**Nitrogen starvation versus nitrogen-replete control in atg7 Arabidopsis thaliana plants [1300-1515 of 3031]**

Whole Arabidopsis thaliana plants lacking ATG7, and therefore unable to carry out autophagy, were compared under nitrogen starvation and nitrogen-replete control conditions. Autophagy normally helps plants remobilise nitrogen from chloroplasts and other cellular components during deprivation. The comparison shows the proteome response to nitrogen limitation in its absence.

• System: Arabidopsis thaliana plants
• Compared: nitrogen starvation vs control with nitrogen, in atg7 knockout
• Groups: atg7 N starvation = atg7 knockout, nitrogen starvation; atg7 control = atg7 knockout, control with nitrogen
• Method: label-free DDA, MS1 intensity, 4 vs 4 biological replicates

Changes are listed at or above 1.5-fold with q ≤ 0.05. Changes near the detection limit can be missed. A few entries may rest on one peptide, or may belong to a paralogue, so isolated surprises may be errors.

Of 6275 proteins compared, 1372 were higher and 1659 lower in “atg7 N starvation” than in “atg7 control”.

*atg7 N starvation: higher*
CAND7 (Protein CANDIDATE G-PROTEIN COUPLED RECEPTOR 7) [F4JY11]: 2.3×, 4/4 agree; OPR3 (12-oxophytodienoate reductase 3) [Q9FUP0]: 2.3×, 4/4 agree; SSL12 (Protein STRICTOSIDINE SYNTHASE-LIKE 12) [P94111]: 2.3×, 4/4 agree; FAMT (Farnesoic acid carboxyl-O-methyltransferase) [Q9FYC4]: 2.3×, 4/4 agree; SNX2A (Sorting nexin 2A) [Q8L5Z7]: 2.3×, 4/4 agree; At3g15090 (AT3g15090/K15M2_24) [AT3G15090]: 2.3×, 4/4 agree; At5g38100 (Probable S-adenosylmethionine-dependent methyltransferase At5g38100) [Q9LS10]: 2.3×, 4/4 agree; MAX2 (F-box protein MAX2) [Q9SIM9]: 2.3×, 4/4 agree; LPXK (Probable tetraacyldisaccharide 4'-kinase, mitochondrial) [Q8LEA0]: 2.3×, 4/4 agree; IPK (Isopentenyl phosphate kinase) [Q8H1F7]: 2.3×, 4/4 agree; At4g12790 (GPN-loop GTPase 3) [AT4G12790]: 2.3×, 4/4 agree; ATG8G (Autophagy-related protein 8g) [Q9LZZ9]: 2.3×, 4/4 agree; MitHPPK/DHPS (Folate synthesis bifunctional protein, mitochondrial) [Q9SZV3]: 2.3×, 4/4 agree; RD19A (Cysteine protease RD19A) [P43296]: 2.3×, 4/4 agree; At4g03020 (Transducin family protein) [AT4G03020]: 2.3×, 4/4 agree; GLL23 (Inactive GDSL esterase/lipase-like protein 23) [Q8W4H8]: 2.3×, 4/4 agree; At3g53980 ((thale cress) hypothetical protein) [AT3G53980]: 2.3×, 4/4 agree; At3g18270 (cytochrome P450, family 77, subfamily A, polypeptide 5 pseudogene) [AT3G18270]: 2.3×, 4/4 agree; BIA1 (BAHD acyltransferase BIA1) [O23393]: 2.3×, 4/4 agree; At5g05570 (Tomosyn) [AT5G05570]: 2.3×, 4/4 agree.
4CLL5 (Peroxisomal OPC-8:0-CoA ligase 1) [Q84P21]: 2.3×, 4/4 agree; RD21C (Probable cysteine protease RD21C) [Q9LT78]: 2.3×, 4/4 agree; At4g17260 (L-lactate dehydrogenase) [AT4G17260]: 2.3×, 4/4 agree; At4g13860 (RNA-binding (RRM/RBD/RNP motifs) family protein) [AT4G13860]: 2.3×, 4/4 agree; At4g16770 (2-oxoglutarate (2OG) and Fe(II)-dependent oxygenase superfamily protein) [AT4G16770]: 2.3×, 4/4 agree; GPT1 (Glucose-6-phosphate/phosphate translocator 1, chloroplastic) [Q9M5A9]: 2.3×, 4/4 agree; UGT73B2 (UDP-glucosyl transferase 73B2) [Q94C57]: 2.3×, 4/4 agree; PME32 (Probable pectinesterase/pectinesterase inhibitor 32) [Q9LXK7]: 2.3×, 4/4 agree; CAMTA3 (Calmodulin-binding transcription activator 3) [Q8GSA7]: 2.3×, 4/4 agree; CDC48E (Cell division control protein 48 homolog E) [Q9LZF6]: 2.3×, 4/4 agree; At4g25680 (PPPDE domain-containing protein) [AT4G25680]: 2.3×, 4/4 agree; OPT4 (Oligopeptide transporter 4) [Q9FME8]: 2.3×, 4/4 agree; At3g03270 (Hypoxia Responsive Universal Stress Protein 1) [AT3G03270]: 2.3×, 4/4 agree; CAD5 (Cinnamyl alcohol dehydrogenase 5) [O49482]: 2.3×, 4/4 agree; AT2G26740.1 (soluble epoxide hydrolase): 2.3×, 4/4 agree; PES2 (Phytyl ester synthase 2, chloroplastic) [Q9LW26]: 2.3×, 4/4 agree; DELTA-OAT (Ornithine aminotransferase, mitochondrial) [Q9FNK4]: 2.2×, 4/4 agree; At4g36945 (PI-PLC X domain-containing protein At5g67130) [AT4G36945]: 2.2×, 4/4 agree; CPL2 (RNA polymerase II C-terminal domain phosphatase-like 2) [Q5YDB5]: 2.2×, 4/4 agree; At4g16510 (YbaK/aminoacyl-tRNA synthetase-associated domain-containing protein) [AT4G16510]: 2.2×, 4/4 agree.
RD21B (Probable cysteine protease RD21B) [Q9FMH8]: 2.2×, 4/4 agree; MFT (Protein MOTHER of FT and TFL1) [Q9XFK7]: 2.2×, 4/4 agree; SSL5 (Protein STRICTOSIDINE SYNTHASE-LIKE 5) [Q9CAZ7]: 2.2×, 4/4 agree; OPR1 (12-oxophytodienoate reductase 1) [Q8LAH7]: 2.2×, 4/4 agree; POT13 (Potassium transporter 13) [Q8LPL8]: 2.2×, 3/3 agree; DIR14 (Dirigent protein 14) [Q9T019]: 2.2×, 4/4 agree; UBL5 (Ubiquitin-like protein 5) [Q9FGZ9]: 2.2×, 4/4 agree; NRS/ER (Bifunctional dTDP-4-dehydrorhamnose 3,5-epimerase/dTDP-4-dehydrorhamnose reductase) [Q9LQ04]: 2.2×, 4/4 agree; G6PD6 (Glucose-6-phosphate 1-dehydrogenase 6, cytoplasmic) [Q9FJI5]: 2.2×, 4/4 agree; PCBER1 (Phenylcoumaran benzylic ether reductase 1) [Q9T030]: 2.2×, 4/4 agree; At4g23420 (NAD(P)-binding Rossmann-fold superfamily protein) [AT4G23420]: 2.2×, 4/4 agree; NUP62 (Nuclear pore complex protein NUP62) [Q8L7F7]: 2.2×, 4/4 agree; FLA18 (Fasciclin-like arabinogalactan protein 18) [Q93W32]: 2.2×, 4/4 agree; IYO (Transcriptional elongation regulator MINIYO) [Q8GYU3]: 2.2×, 4/4 agree; CBP60B (Calmodulin-binding protein 60 B) [Q9FKL6]: 2.2×, 4/4 agree; GEM (GLABRA2 expression modulator) [Q8S8F8]: 2.2×, 4/4 agree; GPX5 (Probable glutathione peroxidase 5) [Q9LYB4]: 2.2×, 4/4 agree; KOC1 (Protein KINASE OF THE OUTER CHLOROPLAST MEMBRANE 1) [Q8RWX4]: 2.2×, 4/4 agree; CYTB5-D (Cytochrome B5 isoform D) [Q9ZWT2]: 2.2×, 4/4 agree; MLO2 (MLO-like protein 2) [Q9SXB6]: 2.2×, 4/4 agree.
CRSP (CO(2)-response secreted protease) [Q9LNU1]: 2.2×, 4/4 agree; FIP1 (GEM-like protein 1) [Q9SE96]: 2.2×, 4/4 agree; At3g23600 (Dienelactone hydrolase domain-containing protein) [AT3G23600]: 2.2×, 4/4 agree; GAD1 (Glutamate decarboxylase 1) [Q42521]: 2.2×, 4/4 agree; STT3B (Dolichyl-diphosphooligosaccharide--protein glycosyltransferase subunit STT3B) [Q9FX21]: 2.2×, 4/4 agree; CAR7 (Protein C2-DOMAIN ABA-RELATED 7) [Q9SSL1]: 2.2×, 4/4 agree; PNG1 (Peptide-N(4)-(N-acetyl-beta-glucosaminyl)asparagine amidase) [Q9FGY9]: 2.2×, 4/4 agree; ENGASE2 (Cytosolic endo-beta-N-acetylglucosaminidase 2) [Q9SRL4]: 2.2×, 4/4 agree; MET1 (Protein MET1, chloroplastic) [Q94BS2]: 2.2×, 4/4 agree; HMGCL (Hydroxymethylglutaryl-CoA lyase, mitochondrial) [O81027]: 2.2×, 4/4 agree; At5g45020 (AT5g45020/K21C13_21) [AT5G45020]: 2.2×, 4/4 agree; At3g14920 (Peptide N-acetyl-beta-D-glucosaminyl asparaginase amidase A N-terminal domain-containing protein) [AT3G14920]: 2.2×, 4/4 agree; At2g38180 (GDSL esterase/lipase At2g38180) [O80443]: 2.2×, 4/4 agree; TPR1 (Topless-related protein 1) [Q0WV90]: 2.2×, 4/4 agree; TPS30 (Terpenoid synthase 30) [Q9LH31]: 2.2×, 4/4 agree; At4g01897 (At4g01897) [AT4G01897]: 2.2×, 4/4 agree; PLP1 (Patatin-like protein 1) [O23179]: 2.2×, 4/4 agree; SCAMP3 (Secretory carrier-associated membrane protein 3) [Q9M5P2]: 2.2×, 4/4 agree; At5g23840 (MD-2-related lipid-recognition domain-containing protein) [AT5G23840]: 2.2×, 4/4 agree; AIG2LC (AIG2-like protein C) [A2RVS4]: 2.2×, 4/4 agree.
UGT89C1 (Flavonol 7-O-rhamnosyltransferase) [Q9LNE6]: 2.2×, 4/4 agree; HACL (2-hydroxyacyl-CoA lyase) [Q9LF46]: 2.2×, 4/4 agree; AT5G52210.1 (GTP-binding protein 1): 2.2×, 4/4 agree; At5g51830 (Probable fructokinase-7) [Q9FLH8]: 2.2×, 4/4 agree; At1g12760 (E3 ubiquitin-protein ligase At1g12760) [Q9LN71]: 2.2×, 4/4 agree; GMD1 (GDP-mannose 4,6 dehydratase 1) [Q9SNY3]: 2.1×, 4/4 agree; ACT9 (Putative actin-9) [P93738]: 2.1×, 4/4 agree; GNA1 (Glucosamine 6-phosphate N-acetyltransferase) [Q9LFU9]: 2.1×, 4/4 agree; PCS1 (Glutathione gamma-glutamylcysteinyltransferase 1) [Q9S7Z3]: 2.1×, 4/4 agree; PAT (Bifunctional aspartate aminotransferase and glutamate/aspartate-prephenate aminotransferase) [Q9SIE1]: 2.1×, 4/4 agree; MIP2 (MAG2-interacting protein 2) [Q9FIN7]: 2.1×, 4/4 agree; GSTF11 (Glutathione S-transferase F11) [Q96324]: 2.1×, 4/4 agree; At5g58200 (Phosphoesterase) [AT5G58200]: 2.1×, 4/4 agree; TOL1 (TOM1-like protein 1) [Q9LFL3]: 2.1×, 4/4 agree; At3g51250 (Senescence/dehydration-associated protein At3g51250) [Q9SD22]: 2.1×, 4/4 agree; REM1.4 (Remorin 1.4) [Q9FFA5]: 2.1×, 4/4 agree; At2g20960 (PEARLI 4 protein) [AT2G20960]: 2.1×, 4/4 agree; At4g38550 (Phospholipase-like protein (PEARLI 4) family protein) [AT4G38550]: 2.1×, 4/4 agree; VAMP714 (Vesicle-associated membrane protein 714) [Q9FMR5]: 2.1×, 4/4 agree; At4g05150 (Uncharacterized protein AT4g05150) [AT4G05150]: 2.1×, 4/4 agree.
PDF1.3 (Defensin-like protein 14) [O80995]: 2.1×, 4/4 agree; At5g20400 ((thale cress) hypothetical protein) [AT5G20400]: 2.1×, 4/4 agree; UGD3 (UDP-glucose 6-dehydrogenase 3) [Q9LF33]: 2.1×, 4/4 agree; CYP74A (Allene oxide synthase, chloroplastic) [Q96242]: 2.1×, 4/4 agree; At5g56900 (Zinc finger CCCH domain-containing protein 64) [Q84WU9]: 2.1×, 4/4 agree; AT1G24340.1 (EMBRYO DEFECTIVE 260, EMBRYO DEFECTIVE 2421): 2.1×, 4/4 agree; EZA1 (Histone-lysine N-methyltransferase EZA1) [Q9ZSM8]: 2.1×, 4/4 agree; CORI3 (Cystine lyase CORI3) [Q9SUR6]: 2.1×, 4/4 agree.

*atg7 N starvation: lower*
CPN10-1 (10 kDa chaperonin 1, chloroplastic) [Q9M1C2]: 3.6×, 4/4 agree; At3g08030 (Uncharacterized protein At3g08030) [AT3G08030]: 3.6×, 4/4 agree; AT1G66410.1 (calmodulin 4, CALMODULIN 4): 3.6×, 4/4 agree; CBC2 (Serine/threonine-protein kinase 52) [Q9FGB1]: 3.6×, 4/4 agree; ACR11 (ACT domain-containing protein ACR11) [Q9FZ47]: 3.6×, 4/4 agree; At5g44390 (Berberine bridge enzyme-like 25) [Q9FKU9]: 3.6×, 2/2 agree; LARP1A (La-related protein 1A) [Q940X9]: 3.6×, 4/4 agree; LEC (Lectin-like protein LEC) [Q9LJR2]: 3.6×, 4/4 agree; RPL9 (Large ribosomal subunit protein bL9c) [P25864]: 3.6×, 4/4 agree; PDX11 (Pyridoxal 5'-phosphate synthase subunit PDX1.1) [O80448]: 3.5×, 4/4 agree.
FLN1 (Fructokinase-like 1, chloroplastic) [Q9M394]: 3.5×, 3/3 agree; FBA2 (Fructose-bisphosphate aldolase 2, chloroplastic) [Q944G9]: 3.5×, 4/4 agree; At4g11270 (Uncharacterized protein At4g11270) [AT4G11270]: 3.5×, 4/4 agree; ALS (Acetolactate synthase, chloroplastic) [P17597]: 3.5×, 4/4 agree; RBP47C' (Polyadenylate-binding protein RBP47C') [Q9SX80]: 3.5×, 4/4 agree; DVR (Divinyl chlorophyllide a 8-vinyl-reductase, chloroplastic) [Q1H537]: 3.5×, 4/4 agree; SRK2C (Serine/threonine-protein kinase SRK2C) [Q9M9E9]: 3.5×, 4/4 agree; BGLU44 (Beta-glucosidase 44) [Q9LV33]: 3.5×, 4/4 agree; PAP18 (Purple acid phosphatase 18) [Q9LJU7]: 3.5×, 4/4 agree; APR2 (5'-adenylylsulfate reductase 2, chloroplastic) [P92981]: 3.5×, 4/4 agree.
FUT10 (Putative fucosyltransferase 10) [Q9SJP6]: 3.5×, 4/4 agree; SMU1 (Suppressor of mec-8 and unc-52 protein homolog 1) [Q8W117]: 3.4×, 4/4 agree; B'ALPHA (Serine/threonine protein phosphatase 2A 57 kDa regulatory subunit B' alpha isoform) [O04375]: 3.4×, 4/4 agree; EMB2369 (Leucine--tRNA ligase, chloroplastic/mitochondrial) [Q9XEA0]: 3.4×, 4/4 agree; BCHB (BEACH domain-containing protein B) [F4I9T0]: 3.4×, 3/3 agree; RPL19C (Large ribosomal subunit protein eL19y) [P49693]: 3.4×, 4/4 agree; At3g28700 (Protein arginine methyltransferase NDUFAF7) [AT3G28700]: 3.4×, 4/4 agree; At3g62370 (AT3G62370 protein) [AT3G62370]: 3.4×, 3/3 agree; AT2S1 (2S seed storage protein 1) [P15457]: 3.4×, 4/4 agree; GYRBM (DNA gyrase subunit B, mitochondrial) [Q94BZ7]: 3.4×, 4/4 agree.
EIF4B1 (Eukaryotic translation initiation factor 4B1) [Q9LIN5]: 3.4×, 4/4 agree; GATB (Glutamyl-tRNA(Gln) amidotransferase subunit B, chloroplastic/mitochondrial) [Q9FV81]: 3.4×, 4/4 agree; RPL31 (Large ribosomal subunit protein bL31c) [Q9FWS4]: 3.4×, 4/4 agree; VPS11 (Vacuolar protein-sorting-associated protein 11 homolog) [Q9SJ40]: 3.4×, 4/4 agree; AT3G11070.1: 3.3×, 4/4 agree; At1g16210 (Coiled-coil domain-containing protein) [AT1G16210]: 3.3×, 4/4 agree; At1g26460 (Pentatricopeptide repeat-containing protein At1g26460, mitochondrial) [Q9FZD1]: 3.3×, 4/4 agree; At3g47110 (Putative receptor-like protein kinase At3g47110) [Q9SD62]: 3.3×, 4/4 agree; AT1G49670.2: 3.3×, 4/4 agree; RABA1E (Ras-related protein RABA1e) [O49513]: 3.3×, 4/4 agree.
RPL7AB (Large ribosomal subunit protein eL8y) [Q9LZH9]: 3.3×, 4/4 agree; At1g70820 (phosphoglucomutase (alpha-D-glucose-1,6-bisphosphate-dependent)) [AT1G70820]: 3.3×, 4/4 agree; CSP3 (Cold shock domain-containing protein 3) [Q94C69]: 3.3×, 4/4 agree; At4g11790 (Uncharacterized protein AT4g11790) [AT4G11790]: 3.3×, 3/3 agree; CKA4 (Casein kinase II subunit alpha-4, chloroplastic) [O64816]: 3.3×, 4/4 agree; U2AF35A (Splicing factor U2af small subunit A) [Q9S709]: 3.3×, 4/4 agree; PGR5 (Protein PROTON GRADIENT REGULATION 5, chloroplastic) [Q9SL05]: 3.3×, 4/4 agree; At5g59870 (Probable histone H2A.7) [Q9FJE8]: 3.3×, 4/4 agree; CKA3 (Casein kinase II subunit alpha-3) [O64817]: 3.3×, 2/2 agree; RPL19B (Large ribosomal subunit protein eL19z) [Q9LUQ6]: 3.3×, 4/4 agree.
ISPH (4-hydroxy-3-methylbut-2-enyl diphosphate reductase, chloroplastic) [Q94B35]: 3.3×, 4/4 agree; NOF1 (Protein NUCLEOLAR FACTOR 1) [Q8H1E7]: 3.3×, 4/4 agree; NUCL1 (Nucleolin 1) [Q9FVQ1]: 3.3×, 4/4 agree; At1g30720 (Berberine bridge enzyme-like 10) [Q9SA87]: 3.3×, 4/4 agree; HDT1 (Histone deacetylase HDT1) [Q9FVE6]: 3.3×, 4/4 agree; FIB2 (rRNA 2'-O-methyltransferase fibrillarin 2) [Q94AH9]: 3.3×, 4/4 agree; GET3B (ATPase GET3B) [A1L4Y1]: 3.3×, 4/4 agree; AVPL1 (Pyrophosphate-energized membrane proton pump 2) [Q56ZN6]: 3.3×, 4/4 agree; CPFTSY (Cell division protein FtsY homolog, chloroplastic) [O80842]: 3.2×, 4/4 agree; At5g44450 (Alpha N-terminal protein methyltransferase 1) [Q5PP70]: 3.2×, 4/4 agree.
OST3B (Probable dolichyl-diphosphooligosaccharide--protein glycosyltransferase subunit 3B) [Q9SYB5]: 3.2×, 4/4 agree; PRS1 (Ribose-phosphate pyrophosphokinase 1, chloroplastic) [Q42581]: 3.2×, 2/2 agree; FC2 (Ferrochelatase-2, chloroplastic) [O04921]: 3.2×, 4/4 agree; EIF(ISO)4G2 (Eukaryotic translation initiation factor isoform 4G-2) [O82233]: 3.2×, 4/4 agree; OTU5 (OVARIAN TUMOR DOMAIN-containing deubiquitinating enzyme 5) [Q9LYC7]: 3.2×, 4/4 agree; KTI5 (Kunitz trypsin inhibitor 5) [Q9LMU2]: 3.2×, 4/4 agree; At3g06530 (Uncharacterized protein At3g06530) [Q9C8Z4]: 3.2×, 4/4 agree; PPRD2 (Polyprenal reductase 2) [Q9SI62]: 3.2×, 3/3 agree; petB (Cytochrome b6) [P56773]: 3.2×, 4/4 agree; YLMG1-1 (YlmG homolog protein 1-1, chloroplastic) [Q9SRS3]: 3.2×, 4/4 agree.
DIT1 (Dicarboxylate transporter 1, chloroplastic) [Q9LXV3]: 3.2×, 4/4 agree; At1g24360 (3-oxoacyl-[acyl-carrier-protein] reductase, chloroplastic) [P33207]: 3.2×, 4/4 agree; THF1 (Protein THYLAKOID FORMATION 1, chloroplastic) [Q9SKT0]: 3.2×, 4/4 agree; DRT112 (Plastocyanin major isoform, chloroplastic) [P42699]: 3.2×, 4/4 agree; At2g41490 (UDP-glcnac-adolichol phosphate glcnac-1-p-transferase) [AT2G41490]: 3.2×, 4/4 agree; CJD1 (Protein CHLOROPLAST J-LIKE DOMAIN 1, chloroplastic) [Q93WG3]: 3.2×, 4/4 agree; AT5G50460.1: 3.2×, 4/4 agree; VIP4 (Protein LEO1 homolog) [Q9FNQ0]: 3.2×, 4/4 agree; At1g23180 (ARM repeat superfamily protein) [AT1G23180]: 3.2×, 4/4 agree; CGR2 (Probable pectin methylesterase CGR2) [Q9M2Y6]: 3.2×, 4/4 agree.
AT5G36700.1 (2-phosphoglycolate phosphatase 1): 3.2×, 4/4 agree; At1g01080 (RNA-binding (RRM/RBD/RNP motifs) family protein) [AT1G01080]: 3.2×, 4/4 agree; RPL36C (Large ribosomal subunit protein eL36x) [Q9LZ57]: 3.1×, 4/4 agree; ILA (Protein ILITYHIA) [F4I893]: 3.1×, 4/4 agree; RPL19A (Large ribosomal subunit protein eL19x) [Q9SRX2]: 3.1×, 4/4 agree; TPS08 (Terpenoid synthase 8) [O65435]: 3.1×, 4/4 agree; At4g30620 (Nucleoid-associated protein At4g30620, chloroplastic) [Q9M098]: 3.1×, 4/4 agree; At3g07180 (GPI transamidase component PIG-S-like protein) [AT3G07180]: 3.1×, 4/4 agree; At3g49140 (Uncharacterized protein At3g49140) [Q0WMN5]: 3.1×, 4/4 agree; SSL4 (Protein STRICTOSIDINE SYNTHASE-LIKE 4) [Q9SD07]: 3.1×, 4/4 agree.
At3g62530 (Uncharacterized protein At3g62530) [AT3G62530]: 3.1×, 4/4 agree; CDC5 (Cell division cycle 5-like protein) [P92948]: 3.1×, 4/4 agree; At5g20950 (Beta-D-glucan exohydrolase-like protein) [AT5G20950]: 3.1×, 4/4 agree; AT1G03220.1 (secreted aspartic protease 2): 3.1×, 4/4 agree; RPL34 (Large ribosomal subunit protein bL34c) [Q9LP37]: 3.1×, 4/4 agree; At3g56460 (Enoyl reductase (ER) domain-containing protein) [AT3G56460]: 3.1×, 4/4 agree; GER3 (Germin-like protein subfamily 3 member 3) [P94072]: 3.1×, 4/4 agree; EMB2247 (Valine--tRNA ligase, chloroplastic/mitochondrial 2) [F4KE63]: 3.1×, 4/4 agree; UBA2C (UBP1-associated protein 2C) [Q9LKA4]: 3.1×, 4/4 agree; DHS2 (Phospho-2-dehydro-3-deoxyheptonate aldolase 2, chloroplastic) [Q00218]: 3.1×, 4/4 agree.
OVA2 (Isoleucine--tRNA ligase, chloroplastic/mitochondrial) [Q8RXK8]: 3.1×, 4/4 agree; At4g33110 (S-adenosyl-L-methionine-dependent methyltransferases superfamily protein) [AT4G33110]: 3.1×, 4/4 agree; At3g02730 (Thioredoxin F1, chloroplastic) [Q9XFH8]: 3.1×, 4/4 agree; RPS1 (Small ribosomal subunit protein bS1c) [Q93VC7]: 3×, 4/4 agree; At5g48680 (At5g48680) [AT5G48680]: 3×, 4/4 agree; AGO1 (Protein argonaute 1) [O04379]: 3×, 4/4 agree; At3g16230 (AT3G16230 protein) [AT3G16230]: 3×, 4/4 agree; At2g24030 ((thale cress) hypothetical protein) [AT2G24030]: 3×, 4/4 agree.